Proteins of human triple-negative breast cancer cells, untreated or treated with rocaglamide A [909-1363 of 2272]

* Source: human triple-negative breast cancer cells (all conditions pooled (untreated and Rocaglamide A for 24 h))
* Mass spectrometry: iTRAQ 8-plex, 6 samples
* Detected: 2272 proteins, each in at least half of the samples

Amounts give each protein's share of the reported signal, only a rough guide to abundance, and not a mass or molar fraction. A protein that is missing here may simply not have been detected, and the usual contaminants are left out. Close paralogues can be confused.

| gene name | name | share (ppm) |
| --- | --- | --- |
| RPL37A | Large ribosomal subunit protein eL43 | 120 |
| POGLUT3 | Protein O-glucosyltransferase 3 | 120 |
| SEPTIN10 | Septin-10 | 120 |
| RAPH1 | Ras-associated and pleckstrin homology domains-containing protein 1 | 120 |
| ALDH1B1 | Aldehyde dehydrogenase X, mitochondrial | 120 |
| COPG2 | Coatomer subunit gamma-2 | 120 |
| PI4KA | Phosphatidylinositol 4-kinase alpha | 120 |
| PITPNB | Phosphatidylinositol transfer protein beta isoform | 120 |
| ELAC2 | Zinc phosphodiesterase ELAC protein 2 | 120 |
| RBM28 | RNA-binding protein 28 | 120 |
| PPM1G | Protein phosphatase 1G | 120 |
| EIF1AX/EIF1AY | Eukaryotic translation initiation factor 1A, X-chromosomal | 120 |
| PSMG1 | Proteasome assembly chaperone 1 | 120 |
| SNRPD1 | Small nuclear ribonucleoprotein Sm D1 | 120 |
| TRAP1 | Heat shock protein 75 kDa, mitochondrial | 120 |
| AARS1 | Alanine--tRNA ligase, cytoplasmic | 120 |
| CLIC4 | Chloride intracellular channel protein 4 | 120 |
| CARS1 | Cysteine--tRNA ligase, cytoplasmic | 120 |
| UQCRC2 | Cytochrome b-c1 complex subunit 2, mitochondrial | 120 |
| BYSL | Bystin | 120 |
| PREP | Prolyl endopeptidase | 120 |
| GSS | Glutathione synthetase | 120 |
| BLMH | Bleomycin hydrolase | 120 |
| OPA1 | Dynamin-like GTPase OPA1, mitochondrial | 120 |
| HSD17B12 | Very-long-chain 3-oxoacyl-CoA reductase | 120 |
| ALDH2 | Aldehyde dehydrogenase, mitochondrial | 120 |
| AK1 | Adenylate kinase isoenzyme 1 | 120 |
| VAPA | Vesicle-associated membrane protein-associated protein A | 120 |
| GRWD1 | Glutamate-rich WD repeat-containing protein 1 | 120 |
| NAGK | N-acetyl-D-glucosamine kinase | 120 |
| SRRM2 | Serine/arginine repetitive matrix protein 2 | 120 |
| TBCD | Tubulin-specific chaperone D | 120 |
| ANXA7 | Annexin A7 | 120 |
| RAB10 | Ras-related protein Rab-10 | 120 |
| LUC7L | Putative RNA-binding protein Luc7-like 1 | 120 |
| ANXA11 | Annexin A11 | 120 |
| NSF | Vesicle-fusing ATPase | 120 |
| NUMA1 | Nuclear mitotic apparatus protein 1 | 120 |
| RPS21 | Small ribosomal subunit protein eS21 | 110 |
| COPZ1 | Coatomer subunit zeta-1 | 110 |
| UCHL3 | Ubiquitin carboxyl-terminal hydrolase isozyme L3 | 110 |
| PGLS | 6-phosphogluconolactonase | 110 |
| RPRD1B | Regulation of nuclear pre-mRNA domain-containing protein 1B | 110 |
| NUP153 | Nuclear pore complex protein Nup153 | 110 |
| STAU1 | Double-stranded RNA-binding protein Staufen homolog 1 | 110 |
| ADRM1 | Proteasomal ubiquitin receptor ADRM1 | 110 |
| ITGA2 | Integrin alpha-2 | 110 |
| TRIP6 | Thyroid receptor-interacting protein 6 | 110 |
| ARPC5L | Actin-related protein 2/3 complex subunit 5-like protein | 110 |
| ADGRE5 | Adhesion G protein-coupled receptor E5 | 110 |
| CD55 | Complement decay-accelerating factor | 110 |
| NMT1 | Glycylpeptide N-tetradecanoyltransferase 1 | 110 |
| TOMM22 | Mitochondrial import receptor subunit TOM22 homolog | 110 |
| MYADM | Myeloid-associated differentiation marker | 110 |
| SMC4 | Structural maintenance of chromosomes protein 4 | 110 |
| QSOX2 | Sulfhydryl oxidase 2 | 110 |
| NIFK | MKI67 FHA domain-interacting nucleolar phosphoprotein | 110 |
| HDLBP | Vigilin | 110 |
| NMES1 | Normal mucosa of esophagus-specific gene 1 protein | 110 |
| MAGOHB | Protein mago nashi homolog 2 | 110 |
| PPP4R1 | Serine/threonine-protein phosphatase 4 regulatory subunit 1 | 110 |
| PDCD5 | Programmed cell death protein 5 | 110 |
| FSCN1 | Fascin | 110 |
| DBNL | Drebrin-like protein | 110 |
| GLS | Glutaminase kidney isoform, mitochondrial | 110 |
| TXNL1 | Thioredoxin-like protein 1 | 110 |
| BUB3 | Mitotic checkpoint protein BUB3 | 110 |
| CD59 | CD59 glycoprotein | 110 |
| NUP133 | Nuclear pore complex protein Nup133 | 110 |
| RAC1/RAC3 | Ras-related C3 botulinum toxin substrate 1 | 110 |
| AIMP1 | Aminoacyl tRNA synthase complex-interacting multifunctional protein 1 | 110 |
| NXF1 | Nuclear RNA export factor 1 | 110 |
| ALDH9A1 | 4-trimethylaminobutyraldehyde dehydrogenase | 110 |
| MRPL21 | Large ribosomal subunit protein bL21m | 110 |
| TSN | Translin | 110 |
| RBM12 | RNA-binding protein 12 | 110 |
| PLAA | Phospholipase A-2-activating protein | 110 |
| UGGT1 | UDP-glucose:glycoprotein glucosyltransferase 1 | 110 |
| DFFA | DNA fragmentation factor subunit alpha | 110 |
| H1-0 | Histone H1.0 | 110 |
| CIP2A | Protein CIP2A | 110 |
| EIF4E | Eukaryotic translation initiation factor 4E | 100 |
| MAP2K3 | Dual specificity mitogen-activated protein kinase kinase 3 | 100 |
| RAB21 | Ras-related protein Rab-21 | 100 |
| NSFL1C | NSFL1 cofactor p47 | 100 |
| USP10 | Ubiquitin carboxyl-terminal hydrolase 10 | 100 |
| ATP1B3 | Sodium/potassium-transporting ATPase subunit beta-3 | 100 |
| NAXE | NAD(P)H-hydrate epimerase | 100 |
| CLUH | Clustered mitochondria protein homolog | 100 |
| PHPT1 | 14 kDa phosphohistidine phosphatase | 100 |
| AKR7A2 | Aflatoxin B1 aldehyde reductase member 2 | 100 |
| OARD1 | ADP-ribose glycohydrolase OARD1 | 100 |
| MOGS | Mannosyl-oligosaccharide glucosidase | 100 |
| PLIN2 | Perilipin-2 | 100 |
| ELOC | Elongin-C | 100 |
| ZPR1 | Zinc finger protein ZPR1 | 100 |
| SRM | Spermidine synthase | 100 |
| MRPS5 | Small ribosomal subunit protein uS5m | 100 |
| SERPINB9 | Serpin B9 | 100 |
| CUL2 | Cullin-2 | 100 |
| MGST1 | Microsomal glutathione S-transferase 1 | 100 |
| SMC2 | Structural maintenance of chromosomes protein 2 | 100 |
| TMEM33 | Transmembrane protein 33 | 100 |
| TUBB2A/TUBB2B | Tubulin beta-2A chain | 99 |
| CMPK1 | UMP-CMP kinase | 99 |
| NUP93 | Nuclear pore complex protein Nup93 | 99 |
| GDI1 | Rab GDP dissociation inhibitor alpha | 99 |
| SON | Protein SON | 99 |
| GRB2 | Growth factor receptor-bound protein 2 | 99 |
| NLE1 | Notchless protein homolog 1 | 98 |
| SUCLA2 | Succinate--CoA ligase [ADP-forming] subunit beta, mitochondrial | 98 |
| HNRNPUL2 | Heterogeneous nuclear ribonucleoprotein U-like protein 2 | 98 |
| PSMC4 | 26S proteasome regulatory subunit 6B | 98 |
| RRAS/RRAS2 | Ras-related protein R-Ras | 98 |
| ILK | Scaffold protein ILK | 98 |
| VPS35L | VPS35 endosomal protein-sorting factor-like | 98 |
| SLX9 | Ribosome biogenesis protein SLX9 homolog | 98 |
| EBNA1BP2 | Probable rRNA-processing protein EBP2 | 97 |
| UBAP2L | Ubiquitin-associated protein 2-like | 97 |
| NIT2 | Omega-amidase NIT2 | 96 |
| CPSF7 | Cleavage and polyadenylation specificity factor subunit 7 | 96 |
| ARMC6 | Armadillo repeat-containing protein 6 | 95 |
| EWSR1 | RNA-binding protein EWS | 95 |
| PPT1 | Palmitoyl-protein thioesterase 1 | 95 |
| CTNND1 | Catenin delta-1 | 95 |
| NDUFA5 | NADH dehydrogenase [ubiquinone] 1 alpha subcomplex subunit 5 | 94 |
| RALY | RNA-binding protein Raly | 94 |
| THRAP3 | Thyroid hormone receptor-associated protein 3 | 94 |
| GSTZ1 | Maleylacetoacetate isomerase | 94 |
| EMD | Emerin | 93 |
| PMPCA | Mitochondrial-processing peptidase subunit alpha | 93 |
| PICALM | Phosphatidylinositol-binding clathrin assembly protein | 93 |
| DAP3 | Small ribosomal subunit protein mS29 | 93 |
| TIMM50 | Mitochondrial import inner membrane translocase subunit TIM50 | 92 |
| TAPBP | Tapasin | 92 |
| PGM3 | Phosphoacetylglucosamine mutase | 92 |
| ARL1 | ADP-ribosylation factor-like protein 1 | 92 |
| UMPS | Uridine 5'-monophosphate synthase | 92 |
| RBM25 | RNA-binding protein 25 | 92 |
| VASP | Vasodilator-stimulated phosphoprotein | 91 |
| APRT | Adenine phosphoribosyltransferase | 91 |
| PRPS2/PRPS1L1 | Ribose-phosphate pyrophosphokinase 2 | 91 |
| CDO1 | Cysteine dioxygenase type 1 | 91 |
| GRHPR | Glyoxylate reductase/hydroxypyruvate reductase | 90 |
| GSDME | Gasdermin-E | 90 |
| COX6B1 | Cytochrome c oxidase subunit 6B1 | 90 |
| UFD1 | Ubiquitin recognition factor in ER-associated degradation protein 1 | 90 |
| AK2 | Adenylate kinase 2, mitochondrial | 90 |
| ITGB4 | Integrin beta-4 | 89 |
| BID | BH3-interacting domain death agonist | 89 |
| PARVA | Alpha-parvin | 89 |
| SUB1 | Activated RNA polymerase II transcriptional coactivator p15 | 88 |
| FKBP3 | Peptidyl-prolyl cis-trans isomerase FKBP3 | 88 |
| MRTO4 | mRNA turnover protein 4 homolog | 88 |
| OTUB1 | Ubiquitin thioesterase OTUB1 | 88 |
| NUP98 | Nuclear pore complex protein Nup98-Nup96 | 88 |
| THOP1 | Thimet oligopeptidase | 88 |
| AGK | Acylglycerol kinase, mitochondrial | 88 |
| CD9 | CD9 antigen | 87 |
| MYO1B | Unconventional myosin-Ib | 87 |
| PITPNA | Phosphatidylinositol transfer protein alpha isoform | 86 |
| BLVRB | Flavin reductase (NADPH) | 86 |
| ZNF207 | BUB3-interacting and GLEBS motif-containing protein ZNF207 | 86 |
| RSU1 | Ras suppressor protein 1 | 86 |
| GMPPB | Mannose-1-phosphate guanylyltransferase catalytic subunit beta | 86 |
| RAE1 | mRNA export factor RAE1 | 85 |
| DERA | Deoxyribose-phosphate aldolase | 85 |
| TCERG1 | Transcription elongation regulator 1 | 85 |
| SUGT1 | Protein SGT1 homolog | 84 |
| SNRPA1 | U2 small nuclear ribonucleoprotein A' | 84 |
| REXO2 | Oligoribonuclease, mitochondrial | 84 |
| ATXN10 | Ataxin-10 | 83 |
| OSBPL3 | Oxysterol-binding protein-related protein 3 | 83 |
| PPM1F | Protein phosphatase 1F | 83 |
| MPST | 3-mercaptopyruvate sulfurtransferase | 83 |
| MICAL2 | [F-actin]-monooxygenase MICAL2 | 83 |
| SEC24C | Protein transport protein Sec24C | 83 |
| DYNC1I2 | Cytoplasmic dynein 1 intermediate chain 2 | 83 |
| UTP18 | U3 small nucleolar RNA-associated protein 18 homolog | 83 |
| CUL4A | Cullin-4A | 83 |
| PSMB8 | Proteasome subunit beta type-8 | 82 |
| WDR77 | Methylosome protein WDR77 | 82 |
| PSMD4 | 26S proteasome non-ATPase regulatory subunit 4 | 82 |
| ENO2 | Gamma-enolase | 82 |
| AP1M1 | AP-1 complex subunit mu-1 | 82 |
| HMBS | Porphobilinogen deaminase | 82 |
| COMT | Catechol O-methyltransferase | 82 |
| SART3 | Spliceosome associated factor 3, U4/U6 recycling protein | 82 |
| RPL7L1 | Ribosomal protein uL30-like | 81 |
| IPO4 | Importin-4 | 81 |
| HINT2 | Adenosine 5'-monophosphoramidase HINT2 | 81 |
| SRSF9 | Serine/arginine-rich splicing factor 9 | 81 |
| NCBP1 | Nuclear cap-binding protein subunit 1 | 81 |
| CAPZA2 | F-actin-capping protein subunit alpha-2 | 81 |
| XPNPEP1 | Xaa-Pro aminopeptidase 1 | 81 |
| DDX50 | ATP-dependent RNA helicase DDX50 | 81 |
| FTSJ3 | pre-rRNA 2'-O-ribose RNA methyltransferase FTSJ3 | 80 |
| UFM1 | Ubiquitin-fold modifier 1 | 80 |
| SF3B6 | Splicing factor 3B subunit 6 | 80 |
| KRR1 | KRR1 small subunit processome component homolog | 80 |
| KIF2C | Kinesin-like protein KIF2C | 80 |
| P3H1 | Prolyl 3-hydroxylase 1 | 80 |
| MTCH1 | Mitochondrial carrier homolog 1 | 80 |
| DAZAP1 | DAZ-associated protein 1 | 80 |
| MGST3 | Glutathione S-transferase 3, mitochondrial | 80 |
| MAVS | Mitochondrial antiviral-signaling protein | 80 |
| TRMT6 | tRNA (adenine(58)-N(1))-methyltransferase non-catalytic subunit TRM6 | 80 |
| SF3A2 | Splicing factor 3A subunit 2 | 79 |
| SWAP70 | Switch-associated protein 70 | 79 |
| HTRA1 | Serine protease HTRA1 | 79 |
| NUP160 | Nuclear pore complex protein Nup160 | 79 |
| MSH6 | DNA mismatch repair protein Msh6 | 79 |
| HACD3 | Very-long-chain (3R)-3-hydroxyacyl-CoA dehydratase 3 | 79 |
| SET/SETSIP | Protein SET | 79 |
| NPC2 | NPC intracellular cholesterol transporter 2 | 78 |
| PSMG2 | Proteasome assembly chaperone 2 | 78 |
| CELF1 | CUGBP Elav-like family member 1 | 78 |
| EIF3I | Eukaryotic translation initiation factor 3 subunit I | 78 |
| IMPA1 | Inositol monophosphatase 1 | 78 |
| SEPTIN11 | Septin-11 | 78 |
| RPP30 | Ribonuclease P protein subunit p30 | 78 |
| USP39 | Ubiquitin carboxyl-terminal hydrolase 39 | 77 |
| DNPH1 | 5-hydroxymethyl-dUMP N-hydrolase | 77 |
| BSG | Basigin | 76 |
| CIRBP | Cold-inducible RNA-binding protein | 76 |
| GPRC5A | Retinoic acid-induced protein 3 | 76 |
| PUM3 | Pumilio homolog 3 | 76 |
| SORD | Sorbitol dehydrogenase | 76 |
| PDLIM7 | PDZ and LIM domain protein 7 | 76 |
| RTCB | RNA-splicing ligase RtcB homolog | 76 |
| SARS2 | Serine--tRNA ligase, mitochondrial | 76 |
| IDE | Insulin-degrading enzyme | 76 |
| SLC16A3 | Monocarboxylate transporter 4 | 76 |
| PRKACB | cAMP-dependent protein kinase catalytic subunit beta | 75 |
| MRPS34 | Small ribosomal subunit protein mS34 | 75 |
| CHCHD3 | MICOS complex subunit MIC19 | 75 |
| SNRNP40 | U5 small nuclear ribonucleoprotein 40 kDa protein | 75 |
| NCSTN | Nicastrin | 74 |
| PLCB3 | 1-phosphatidylinositol 4,5-bisphosphate phosphodiesterase beta-3 | 74 |
| TMED7 | Transmembrane emp24 domain-containing protein 7 | 74 |
| ARL3 | ADP-ribosylation factor-like protein 3 | 74 |
| CSNK2A2 | Casein kinase II subunit alpha' | 74 |
| LANCL2 | LanC-like protein 2 | 74 |
| SRPK1 | SRSF protein kinase 1 | 74 |
| NDUFAB1 | Acyl carrier protein, mitochondrial | 74 |
| DBN1 | Drebrin | 74 |
| SEC13 | Protein SEC13 homolog | 74 |
| SEC31A | Protein transport protein Sec31A | 74 |
| RAB34 | Ras-related protein Rab-34 | 74 |
| DHX16 | Pre-mRNA-splicing factor ATP-dependent RNA helicase DHX16 | 74 |
| TPD52 | Tumor protein D52 | 73 |
| GADD45GIP1 | Large ribosomal subunit protein mL64 | 73 |
| CAT | Catalase | 73 |
| TNPO3 | Transportin-3 | 73 |
| EPS8L2 | Epidermal growth factor receptor kinase substrate 8-like protein 2 | 73 |
| EXOSC2 | Exosome complex component RRP4 | 73 |
| AP2A2 | AP-2 complex subunit alpha-2 | 72 |
| OSBPL8 | Oxysterol-binding protein-related protein 8 | 72 |
| DNAAF5 | Dynein axonemal assembly factor 5 | 72 |
| DKC1 | H/ACA ribonucleoprotein complex subunit DKC1 | 72 |
| VPS29 | Vacuolar protein sorting-associated protein 29 | 72 |
| DNAJC9 | DnaJ homolog subfamily C member 9 | 72 |
| NDUFS1 | NADH-ubiquinone oxidoreductase 75 kDa subunit, mitochondrial | 72 |
| RRP12 | RRP12-like protein | 72 |
| SCRN1 | Secernin-1 | 72 |
| ACP1 | Low molecular weight phosphotyrosine protein phosphatase | 71 |
| TUBA4A | Tubulin alpha-4A chain | 71 |
| IFIT3 | Interferon-induced protein with tetratricopeptide repeats 3 | 71 |
| NOP2 | 28S rRNA (cytosine(4447)-C(5))-methyltransferase | 71 |
| TMOD3 | Tropomodulin-3 | 71 |
| PRPS1 | Ribose-phosphate pyrophosphokinase 1 | 71 |
| PDXK | Pyridoxal kinase | 71 |
| SACM1L | Phosphatidylinositol-3-phosphatase SAC1 | 71 |
| NOC2L | Nucleolar complex protein 2 homolog | 70 |
| LUC7L3 | Luc7-like protein 3 | 70 |
| HSDL2 | Hydroxysteroid dehydrogenase-like protein 2 | 70 |
| AK4 | Adenylate kinase 4, mitochondrial | 70 |
| USP9X/USP9Y | Ubiquitin carboxyl-terminal hydrolase 9X | 70 |
| DNMBP | Dynamin-binding protein | 70 |
| ARPC5 | Actin-related protein 2/3 complex subunit 5 | 70 |
| RBM3 | RNA-binding protein 3 | 70 |
| PPP6C | Serine/threonine-protein phosphatase 6 catalytic subunit | 70 |
| ARHGEF1 | Rho guanine nucleotide exchange factor 1 | 70 |
| TWF1 | Twinfilin-1 | 70 |
| PXN | Paxillin | 69 |
| SPATS2L | SPATS2-like protein | 69 |
| UBA6 | Ubiquitin-like modifier-activating enzyme 6 | 69 |
| DST | Dystonin | 69 |
| MCFD2 | Multiple coagulation factor deficiency protein 2 | 69 |
| FKBP1A | Peptidyl-prolyl cis-trans isomerase FKBP1A | 69 |
| SAE1 | SUMO-activating enzyme subunit 1 | 69 |
| CRK | Adapter molecule crk | 69 |
| WDR36 | WD repeat-containing protein 36 | 69 |
| MCMBP | Mini-chromosome maintenance complex-binding protein | 69 |
| SQOR | Sulfide:quinone oxidoreductase, mitochondrial | 68 |
| BZW2 | eIF5-mimic protein 1 | 68 |
| DDX20 | Probable ATP-dependent RNA helicase DDX20 | 68 |
| SH3KBP1 | SH3 domain-containing kinase-binding protein 1 | 68 |
| RELA | Transcription factor p65 | 68 |
| DDX6 | Probable ATP-dependent RNA helicase DDX6 | 68 |
| CTSA | Lysosomal protective protein | 68 |
| SOAT1 | Sterol O-acyltransferase 1 | 68 |
| SLC25A4 | ADP/ATP translocase 1 | 68 |
| RIF1 | Telomere-associated protein RIF1 | 68 |
| ATP5PB | ATP synthase peripheral stalk subunit b, mitochondrial | 68 |
| KIF11 | Kinesin-like protein KIF11 | 68 |
| CYRIB | CYFIP-related Rac1 interactor B | 68 |
| GFUS | GDP-L-fucose synthase | 68 |
| HSPA4L | Heat shock 70 kDa protein 4L | 68 |
| MACF1 | Microtubule-actin cross-linking factor 1, isoforms 1/2/3/4/5 | 68 |
| SH3GLB2 | Endophilin-B2 | 67 |
| SLC25A11 | Mitochondrial 2-oxoglutarate/malate carrier protein | 67 |
| GLB1 | Beta-galactosidase | 67 |
| UBA2 | SUMO-activating enzyme subunit 2 | 67 |
| MAPK14 | Mitogen-activated protein kinase 14 | 67 |
| PNPT1 | Polyribonucleotide nucleotidyltransferase 1, mitochondrial | 67 |
| EIF2B4 | Translation initiation factor eIF2B subunit delta | 67 |
| PACS1 | Phosphofurin acidic cluster sorting protein 1 | 66 |
| NRDC | Nardilysin | 66 |
| FDPS | Farnesyl pyrophosphate synthase | 66 |
| PEPD | Xaa-Pro dipeptidase | 66 |
| ATP6V1B2 | V-type proton ATPase subunit B, brain isoform | 66 |
| BAZ1B | Tyrosine-protein kinase BAZ1B | 66 |
| FIP1L1 | Pre-mRNA 3'-end-processing factor FIP1 | 66 |
| KPNA4 | Importin subunit alpha-3 | 66 |
| MRPL1 | Large ribosomal subunit protein uL1m | 65 |
| SUCLG2 | Succinate--CoA ligase [GDP-forming] subunit beta, mitochondrial | 65 |
| IDH1 | Isocitrate dehydrogenase [NADP] cytoplasmic | 65 |
| KTN1 | Kinectin | 65 |
| GNPNAT1 | Glucosamine 6-phosphate N-acetyltransferase | 65 |
| CEP170 | Centrosomal protein of 170 kDa | 65 |
| PPIH | Peptidyl-prolyl cis-trans isomerase H | 65 |
| UQCRFS1/UQCRFS1P1 | Cytochrome b-c1 complex subunit Rieske, mitochondrial | 64 |
| RAB3GAP2 | Rab3 GTPase-activating protein non-catalytic subunit | 64 |
| PFDN4 | Prefoldin subunit 4 | 64 |
| GALNT2 | Polypeptide N-acetylgalactosaminyltransferase 2 | 64 |
| MEMO1 | Protein MEMO1 | 64 |
| UBE2S | Ubiquitin-conjugating enzyme E2 S | 64 |
| MYG1 | MYG1 exonuclease | 64 |
| NOL6 | Nucleolar protein 6 | 64 |
| MTREX | Exosome RNA helicase MTR4 | 64 |
| GTF2I | General transcription factor II-I | 63 |
| LSM5 | U6 snRNA-associated Sm-like protein LSm5 | 63 |
| XPOT | Exportin-T | 63 |
| MTX2 | Metaxin-2 | 63 |
| PPP2R2A/PPP2R2D | Serine/threonine-protein phosphatase 2A 55 kDa regulatory subunit B alpha isoform | 63 |
| SF1 | Splicing factor 1 | 63 |
| ESYT2 | Extended synaptotagmin-2 | 63 |
| AP3B1 | AP-3 complex subunit beta-1 | 63 |
| MSH2 | DNA mismatch repair protein Msh2 | 63 |
| LNPEP | Leucyl-cystinyl aminopeptidase | 63 |
| ACTR10 | Actin-related protein 10 | 63 |
| ACAA2 | 3-ketoacyl-CoA thiolase, mitochondrial | 63 |
| CUL1 | Cullin-1 | 63 |
| AKR1A1 | Aldo-keto reductase family 1 member A1 | 62 |
| HMGB1/HMGB1P1 | High mobility group protein B1 | 62 |
| TWF2 | Twinfilin-2 | 62 |
| ITPA | Inosine triphosphate pyrophosphatase | 62 |
| TBCB | Tubulin-folding cofactor B | 62 |
| AFG3L2 | Mitochondrial inner membrane m-AAA protease component AFG3L2 | 62 |
| DDX47 | Probable ATP-dependent RNA helicase DDX47 | 62 |
| COPS8 | COP9 signalosome complex subunit 8 | 62 |
| ITPR3 | Inositol 1,4,5-trisphosphate-gated calcium channel ITPR3 | 62 |
| FAF2 | FAS-associated factor 2 | 62 |
| KIFBP | KIF-binding protein | 62 |
| IDI1 | Isopentenyl-diphosphate Delta-isomerase 1 | 61 |
| EXOSC10 | Exosome complex component 10 | 61 |
| ARHGEF10 | Rho guanine nucleotide exchange factor 10 | 61 |
| VPS26A | Vacuolar protein sorting-associated protein 26A | 61 |
| PMM2 | Phosphomannomutase 2 | 61 |
| LYPLA1 | Acyl-protein thioesterase 1 | 61 |
| LARP4B | La-related protein 4B | 60 |
| ETFA | Electron transfer flavoprotein subunit alpha, mitochondrial | 60 |
| RTN3 | Reticulon-3 | 60 |
| SRSF10 | Serine/arginine-rich splicing factor 10 | 60 |
| POR | NADPH--cytochrome P450 reductase | 60 |
| DCK | Deoxycytidine kinase | 60 |
| ACAA1 | 3-ketoacyl-CoA thiolase, peroxisomal | 60 |
| GALE | UDP-glucose 4-epimerase | 59 |
| HK2 | Hexokinase-2 | 59 |
| GTF2F1 | General transcription factor IIF subunit 1 | 59 |
| KARS1 | Lysine--tRNA ligase | 59 |
| COPS4 | COP9 signalosome complex subunit 4 | 59 |
| RAP1GDS1 | Rap1 GTPase-GDP dissociation stimulator 1 | 59 |
| POLD1 | DNA polymerase delta catalytic subunit | 59 |
| TUBG2/TUBG1 | Tubulin gamma-2 chain | 58 |
| NUP88 | Nuclear pore complex protein Nup88 | 58 |
| QDPR | Dihydropteridine reductase | 58 |
| GEMIN4 | Gem-associated protein 4 | 58 |
| ATAD3A/ATAD3C | ATPase family AAA domain-containing protein 3A | 58 |
| NDUFS2 | NADH dehydrogenase [ubiquinone] iron-sulfur protein 2, mitochondrial | 58 |
| PWP2 | Periodic tryptophan protein 2 homolog | 58 |
| PPID | Peptidyl-prolyl cis-trans isomerase D | 58 |
| IDH2 | Isocitrate dehydrogenase [NADP], mitochondrial | 58 |
| PBK | Lymphokine-activated killer T-cell-originated protein kinase | 58 |
| HIBADH | 3-hydroxyisobutyrate dehydrogenase, mitochondrial | 57 |
| BOLA2 | BolA-like protein 2 | 57 |
| SAMHD1 | Deoxynucleoside triphosphate triphosphohydrolase SAMHD1 | 57 |
| DSG2 | Desmoglein-2 | 57 |
| TOMM7 | Mitochondrial import receptor subunit TOM7 homolog | 57 |
| CPSF6 | Cleavage and polyadenylation specificity factor subunit 6 | 57 |
| CIT | Citron Rho-interacting kinase | 57 |
| SEH1L | Nucleoporin SEH1 | 57 |
| CRKL | Crk-like protein | 57 |
| UQCRH/UQCRHL | Cytochrome b-c1 complex subunit 6, mitochondrial | 56 |
| RPS15 | Small ribosomal subunit protein uS19 | 56 |
| HEXB | Beta-hexosaminidase subunit beta | 56 |
| HSD17B11 | Estradiol 17-beta-dehydrogenase 11 | 56 |
| SMCHD1 | Structural maintenance of chromosomes flexible hinge domain-containing protein 1 | 56 |
| AP2M1 | AP-2 complex subunit mu | 56 |
| APEH | Acylamino-acid-releasing enzyme | 56 |
| PAPSS1 | Bifunctional 3'-phosphoadenosine 5'-phosphosulfate synthase 1 | 56 |
| DHX30 | ATP-dependent RNA helicase DHX30 | 56 |
| UBE3C | Ubiquitin-protein ligase E3C | 56 |
| CYB5B | Cytochrome b5 type B | 56 |
| PACSIN2 | Protein kinase C and casein kinase substrate in neurons protein 2 | 56 |
| CLTA | Clathrin light chain A | 56 |
| ADAR | Double-stranded RNA-specific adenosine deaminase | 56 |
| NCKAP1 | Nck-associated protein 1 | 55 |
| CIAO1 | Probable cytosolic iron-sulfur protein assembly protein CIAO1 | 55 |
| FMNL1 | Formin-like protein 1 | 55 |
| LSM4 | U6 snRNA-associated Sm-like protein LSm4 | 55 |
| RCC1 | Regulator of chromosome condensation | 55 |
| ATP5PD | ATP synthase peripheral stalk subunit d, mitochondrial | 55 |
| TPR | Nucleoprotein TPR | 55 |
| NAA25 | N-alpha-acetyltransferase 25, NatB auxiliary subunit | 55 |
| STT3A | Dolichyl-diphosphooligosaccharide--protein glycosyltransferase subunit STT3A | 54 |
| DNAJB1 | DnaJ homolog subfamily B member 1 | 54 |
| DARS2 | Aspartate--tRNA ligase, mitochondrial | 54 |
| TK1 | Thymidine kinase, cytosolic | 54 |
| UGDH | UDP-glucose 6-dehydrogenase | 54 |
| PRPF4 | U4/U6 small nuclear ribonucleoprotein Prp4 | 54 |
| TBRG4 | FAST kinase domain-containing protein 4 | 54 |
| RHOG | Rho-related GTP-binding protein RhoG | 54 |
| TBL3 | Transducin beta-like protein 3 | 54 |
| NUP85 | Nuclear pore complex protein Nup85 | 54 |
| SF3B5 | Splicing factor 3B subunit 5 | 54 |
| CYC1 | Cytochrome c1, heme protein, mitochondrial | 54 |
| EXOSC4 | Exosome complex component RRP41 | 54 |
| VBP1 | Prefoldin subunit 3 | 54 |
| CD81 | CD81 antigen | 54 |
| HP1BP3 | Heterochromatin protein 1-binding protein 3 | 54 |
| IFT25 | Intraflagellar transport protein 25 homolog | 54 |
| PABPN1 | Polyadenylate-binding protein 2 | 54 |
| GMFB | Glia maturation factor beta | 54 |
| EEA1 | Early endosome antigen 1 | 54 |
| DDX27 | Probable ATP-dependent RNA helicase DDX27 | 53 |
| NOP14 | Nucleolar protein 14 | 53 |
| LYAR | Cell growth-regulating nucleolar protein | 53 |
| TCOF1 | Treacle protein | 53 |
| SCAMP3 | Secretory carrier-associated membrane protein 3 | 53 |
| RIOX2 | Ribosomal oxygenase 2 | 53 |
| GAPVD1 | GTPase-activating protein and VPS9 domain-containing protein 1 | 52 |
| PDE12 | 2',5'-phosphodiesterase 12 | 52 |
| POLD2 | DNA polymerase delta subunit 2 | 52 |